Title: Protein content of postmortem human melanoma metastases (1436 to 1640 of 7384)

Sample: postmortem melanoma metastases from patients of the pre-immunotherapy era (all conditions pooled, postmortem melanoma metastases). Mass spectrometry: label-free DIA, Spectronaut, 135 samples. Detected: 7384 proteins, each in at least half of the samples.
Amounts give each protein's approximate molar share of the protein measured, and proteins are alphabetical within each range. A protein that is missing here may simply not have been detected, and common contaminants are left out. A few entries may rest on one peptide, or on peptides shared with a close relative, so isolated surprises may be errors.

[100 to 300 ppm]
ACTG2 (Actin, gamma-enteric smooth muscle) [P63267]; AEBP1 (Adipocyte enhancer-binding protein 1) [Q8IUX7]; ALOX5AP (Arachidonate 5-lipoxygenase-activating protein) [P20292]; AOC3 (Amine oxidase [copper-containing] 3) [Q16853]; AP1M1 (AP-1 complex subunit mu-1) [Q9BXS5]; AP2S1 (AP-2 complex subunit sigma) [P53680]; AP3D1 (AP-3 complex subunit delta-1) [O14617]; ATAD3A (ATPase family AAA domain-containing protein 3A) [Q9NVI7]; ATP5PF (ATP synthase peripheral stalk subunit F6, mitochondrial) [P18859]; ATP6V1C1 (V-type proton ATPase subunit C 1) [P21283]; BPNT1 (3'(2'),5'-bisphosphate nucleotidase 1) [O95861]; CAMSAP1 (Calmodulin-regulated spectrin-associated protein 1) [Q5T5Y3]; CAPN2 (Calpain-2 catalytic subunit) [P17655]; CARHSP1 (Calcium-regulated heat-stable protein 1) [Q9Y2V2]; CARM1 (Histone-arginine methyltransferase CARM1) [Q86X55]; CD151 (CD151 antigen) [P48509]; CEP85L (Centrosomal protein of 85 kDa-like) [Q5SZL2].
COMT (Catechol O-methyltransferase) [P21964]; COPG1 (Coatomer subunit gamma-1) [Q9Y678]; COPS2 (COP9 signalosome complex subunit 2) [P61201]; COPS3 (COP9 signalosome complex subunit 3) [Q9UNS2]; CPOX (Oxygen-dependent coproporphyrinogen-III oxidase, mitochondrial) [P36551]; CTBP2 (C-terminal-binding protein 2) [P56545]; CXXC1 (CXXC-type zinc finger protein 1) [Q9P0U4]; DKC1 (H/ACA ribonucleoprotein complex subunit DKC1) [O60832]; DNM2 (Dynamin-2) [P50570]; DNPEP (Aspartyl aminopeptidase) [Q9ULA0]; DPY30 (Protein dpy-30 homolog) [Q9C005]; EEF1E1 (Eukaryotic translation elongation factor 1 epsilon-1) [O43324]; EIF4G1 (Eukaryotic translation initiation factor 4 gamma 1) [Q04637]; EMSY (BRCA2-interacting transcriptional repressor EMSY) [Q7Z589]; EPHX1 (Epoxide hydrolase 1) [P07099]; FAM169A (Soluble lamin-associated protein of 75 kDa) [Q9Y6X4]; FKBP9 (Peptidyl-prolyl cis-trans isomerase FKBP9) [O95302].
GFUS (GDP-L-fucose synthase) [Q13630]; GNAI3 (Guanine nucleotide-binding protein G(i) subunit alpha-3) [P08754]; GNAS (Guanine nucleotide-binding protein G(s) subunit alpha isoforms short) [P63092]; GYG1 (Glycogenin-1) [P46976]; HEBP2 (Heme-binding protein 2) [Q9Y5Z4]; HNRNPH2 (Heterogeneous nuclear ribonucleoprotein H2) [P55795]; IGLV3-25 (Immunoglobulin lambda variable 3-25) [P01717]; IPO7 (Importin-7) [O95373]; JAGN1 (Protein jagunal homolog 1) [Q8N5M9]; KCNMA1 (Calcium-activated potassium channel subunit alpha-1) [Q12791]; M6PR (Cation-dependent mannose-6-phosphate receptor) [P20645]; MAP4K4 (Mitogen-activated protein kinase kinase kinase kinase 4) [O95819]; MCAM (Cell surface glycoprotein MUC18) [P43121]; MT-CO3 (Cytochrome c oxidase subunit 3) [P00414]; MT-CYB (Cytochrome b) [P00156]; MTAP (S-methyl-5'-thioadenosine phosphorylase) [Q13126]; MTDH (Protein LYRIC) [Q86UE4].
NDUFB3 (NADH dehydrogenase [ubiquinone] 1 beta subcomplex subunit 3) [O43676]; NDUFV2 (NADH dehydrogenase [ubiquinone] flavoprotein 2, mitochondrial) [P19404]; NHERF1 (Na(+)/H(+) exchange regulatory cofactor NHE-RF1) [O14745]; NID2 (Nidogen-2) [Q14112]; NOMO2 (BOS complex subunit NOMO2) [Q5JPE7]; OGDH (2-oxoglutarate dehydrogenase complex component E1) [Q02218]; PDXK (Pyridoxal kinase) [O00764]; PHF5A (PHD finger-like domain-containing protein 5A) [Q7RTV0]; PLIN3 (Perilipin-3) [O60664]; PML (Protein PML) [P29590]; PMPCA (Mitochondrial-processing peptidase subunit alpha) [Q10713]; PPIF (Peptidyl-prolyl cis-trans isomerase F, mitochondrial) [P30405]; PPM1F (Protein phosphatase 1F) [P49593]; PPP3R1 (Calcineurin subunit B type 1) [P63098]; PRRC1 (Protein PRRC1) [Q96M27]; RAB13 (Ras-related protein Rab-13) [P51153]; RAB35 (Ras-related protein Rab-35) [Q15286].
RABGGTA (Geranylgeranyl transferase type-2 subunit alpha) [Q92696]; RAC2 (Ras-related C3 botulinum toxin substrate 2) [P15153]; RALA (Ras-related protein Ral-A) [P11233]; RAP2A (Ras-related protein Rap-2a) [P10114]; RARS1 (Arginine--tRNA ligase, cytoplasmic) [P54136]; SAE1 (SUMO-activating enzyme subunit 1) [Q9UBE0]; SCCPDH (Saccharopine dehydrogenase-like oxidoreductase) [Q8NBX0]; SERPINC1 (Antithrombin-III) [P01008]; SH3GLB1 (Endophilin-B1) [Q9Y371]; SIPA1 (Signal-induced proliferation-associated protein 1) [Q96FS4]; SMC1A (Structural maintenance of chromosomes protein 1A) [Q14683]; SORD (Sorbitol dehydrogenase) [Q00796]; SRC (Proto-oncogene tyrosine-protein kinase Src) [P12931]; SRPRB (Signal recognition particle receptor subunit beta) [Q9Y5M8]; SRRT (Serrate RNA effector molecule homolog) [Q9BXP5]; SUPT16H (FACT complex subunit SPT16) [Q9Y5B9]; SURF4 (Surfeit locus protein 4) [O15260].
TFRC (Transferrin receptor protein 1) [P02786]; THRAP3 (Thyroid hormone receptor-associated protein 3) [Q9Y2W1]; TIMM8A (Mitochondrial import inner membrane translocase subunit Tim8 A) [O60220]; TIMP1 (Metalloproteinase inhibitor 1) [P01033]; TRADD (Tumor necrosis factor receptor type 1-associated DEATH domain protein) [Q15628]; UBE2M (NEDD8-conjugating enzyme Ubc12) [P61081]; VBP1 (Prefoldin subunit 3) [P61758].

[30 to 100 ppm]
ACP2 (Lysosomal acid phosphatase) [P11117]; ADAR (Double-stranded RNA-specific adenosine deaminase) [P55265]; AIF1 (Allograft inflammatory factor 1) [P55008]; AKR1C1 (Aldo-keto reductase family 1 member C1) [Q04828]; ALDH18A1 (Delta-1-pyrroline-5-carboxylate synthase) [P54886]; ARPIN (Arpin) [Q7Z6K5]; ATP6V1E1 (V-type proton ATPase subunit E 1) [P36543]; ATP6V1F (V-type proton ATPase subunit F) [Q16864]; ATRN (Attractin) [O75882]; BBLN (Bublin coiled-coil protein) [Q9BUW7]; BOLA2 (BolA-like protein 2) [Q9H3K6]; BST2 (Bone marrow stromal antigen 2) [Q10589]; C1QB (Complement C1q subcomponent subunit B) [P02746]; CAVIN3 (Caveolae-associated protein 3) [Q969G5]; CD99 (CD99 antigen) [P14209]; CDK2 (Cyclin-dependent kinase 2) [P24941]; CDV3 (Protein CDV3 homolog) [Q9UKY7]; CHCHD2 (Coiled-coil-helix-coiled-coil-helix domain-containing protein 2) [Q9Y6H1]; CIAPIN1 (Anamorsin) [Q6FI81]; CLEC16A (Protein CLEC16A) [Q2KHT3]; COL6A6 (Collagen alpha-6(VI) chain) [A6NMZ7]; COPE (Coatomer subunit epsilon) [O14579]; CPNE8 (Copine-8) [Q86YQ8]; CRLF3 (Cytokine receptor-like factor 3) [Q8IUI8]; CSNK2A1 (Casein kinase II subunit alpha) [P68400]; CST3 (Cystatin-C) [P01034]; CTNND1 (Catenin delta-1) [O60716]; CUTA (Protein CutA) [O60888]; CYBC1 (Cytochrome b-245 chaperone 1) [Q9BQA9].
CYP27A1 (Sterol 26-hydroxylase, mitochondrial) [Q02318]; DEF6 (Differentially expressed in FDCP 6 homolog) [Q9H4E7]; DNAJC3 (DnaJ homolog subfamily C member 3) [Q13217]; DNAJC8 (DnaJ homolog subfamily C member 8) [O75937]; DPM3 (Dolichol-phosphate mannosyltransferase subunit 3) [Q9P2X0]; DYNC1I2 (Cytoplasmic dynein 1 intermediate chain 2) [Q13409]; EHD1 (EH domain-containing protein 1) [Q9H4M9]; EIF3A (Eukaryotic translation initiation factor 3 subunit A) [Q14152]; EIF3D (Eukaryotic translation initiation factor 3 subunit D) [O15371]; ENO2 (Gamma-enolase) [P09104]; ERO1A (ERO1-like protein alpha) [Q96HE7]; ERO1B (ERO1-like protein beta) [Q86YB8]; F2 (Prothrombin) [P00734]; FAM98B (Protein FAM98B) [Q52LJ0]; FXR1 (RNA-binding protein FXR1) [P51114]; GET3 (ATPase GET3) [O43681]; GK (Glycerol kinase) [P32189]; GLRX (Glutaredoxin-1) [P35754]; GPD1 (Glycerol-3-phosphate dehydrogenase [NAD(+)], cytoplasmic) [P21695]; GRHPR (Glyoxylate reductase/hydroxypyruvate reductase) [Q9UBQ7]; GTPBP6 (Putative GTP-binding protein 6) [O43824]; HMOX2 (Heme oxygenase 2) [P30519]; IGHV3-43D (Immunoglobulin heavy variable 3-43D) [P0DP04]; IGLV3-9 (Immunoglobulin lambda variable 3-9) [A0A075B6K5]; INTS1 (Integrator complex subunit 1) [Q8N201]; IQGAP3 (Ras GTPase-activating-like protein IQGAP3) [Q86VI3]; ITIH1 (Inter-alpha-trypsin inhibitor heavy chain H1) [P19827]; KLC1 (Kinesin light chain 1) [Q07866]; KLC4 (Kinesin light chain 4) [Q9NSK0].
KLHL40 (Kelch-like protein 40) [Q2TBA0]; LAMTOR3 (Ragulator complex protein LAMTOR3) [Q9UHA4]; LEMD2 (LEM domain-containing protein 2) [Q8NC56]; LETM1 (Mitochondrial proton/calcium exchanger protein) [O95202]; MAGT1 (Dolichyl-diphosphooligosaccharide--protein glycosyltransferase subunit MAGT1) [Q9H0U3]; MCFD2 (Multiple coagulation factor deficiency protein 2) [Q8NI22]; MOGS (Mannosyl-oligosaccharide glucosidase) [Q13724]; MT-ND2 (NADH-ubiquinone oxidoreductase chain 2) [P03891]; MTHFD2 (Bifunctional methylenetetrahydrofolate dehydrogenase/cyclohydrolase, mitochondrial) [P13995]; NDUFA13 (NADH dehydrogenase [ubiquinone] 1 alpha subcomplex subunit 13) [Q9P0J0]; NDUFA9 (NADH dehydrogenase [ubiquinone] 1 alpha subcomplex subunit 9, mitochondrial) [Q16795]; NDUFS3 (NADH dehydrogenase [ubiquinone] iron-sulfur protein 3, mitochondrial) [O75489]; NUMA1 (Nuclear mitotic apparatus protein 1) [Q14980]; OSTF1 (Osteoclast-stimulating factor 1) [Q92882]; P3H1 (Prolyl 3-hydroxylase 1) [Q32P28]; PEPD (Xaa-Pro dipeptidase) [P12955]; PMM2 (Phosphomannomutase 2) [O15305]; PNP (Purine nucleoside phosphorylase) [P00491]; POR (NADPH--cytochrome P450 reductase) [P16435]; PSMD10 (26S proteasome non-ATPase regulatory subunit 10) [O75832]; PSMD7 (26S proteasome non-ATPase regulatory subunit 7) [P51665]; PSPC1 (Paraspeckle component 1) [Q8WXF1]; PURB (Transcriptional regulator protein Pur-beta) [Q96QR8]; QARS1 (Glutamine--tRNA ligase) [P47897]; RAB21 (Ras-related protein Rab-21) [Q9UL25]; RBM39 (RNA-binding protein 39) [Q14498]; RCC1 (Regulator of chromosome condensation) [P18754]; RDH11 (Retinol dehydrogenase 11) [Q8TC12]; RTRAF (RNA transcription, translation and transport factor protein) [Q9Y224].
SEC61G (Protein transport protein Sec61 subunit gamma) [P60059]; SERPINB1 (Leukocyte elastase inhibitor) [P30740]; SF3A1 (Splicing factor 3A subunit 1) [Q15459]; SF3B4 (Splicing factor 3B subunit 4) [Q15427]; SLC2A1 (Solute carrier family 2, facilitated glucose transporter member 1) [P11166]; SNRNP200 (U5 small nuclear ribonucleoprotein 200 kDa helicase) [O75643]; SNRPA1 (U2 small nuclear ribonucleoprotein A') [P09661]; SNX5 (Sorting nexin-5) [Q9Y5X3]; SRSF9 (Serine/arginine-rich splicing factor 9) [Q13242]; STXBP1 (Syntaxin-binding protein 1) [P61764]; SYNE1 (Nesprin-1) [Q8NF91]; TBC1D9B (TBC1 domain family member 9B) [Q66K14]; TECR (Very-long-chain enoyl-CoA reductase) [Q9NZ01]; TIMM10 (Mitochondrial import inner membrane translocase subunit Tim10) [P62072]; TIMM9 (Mitochondrial import inner membrane translocase subunit Tim9) [Q9Y5J7]; TMCO1 (Calcium load-activated calcium channel) [Q9UM00]; TMED2 (Transmembrane emp24 domain-containing protein 2) [Q15363]; TMEM43 (Transmembrane protein 43) [Q9BTV4]; TNS1 (Tensin-1) [Q9HBL0]; TNS3 (Tensin-3) [Q68CZ2]; TRIM25 (E3 ubiquitin/ISG15 ligase TRIM25) [Q14258]; UAP1 (UDP-N-acetylhexosamine pyrophosphorylase) [Q16222]; UBE2V2 (Ubiquitin-conjugating enzyme E2 variant 2) [Q15819]; UBFD1 (Ubiquitin domain-containing protein UBFD1) [O14562]; VKORC1 (Vitamin K epoxide reductase complex subunit 1) [Q9BQB6]; XPNPEP1 (Xaa-Pro aminopeptidase 1) [Q9NQW7].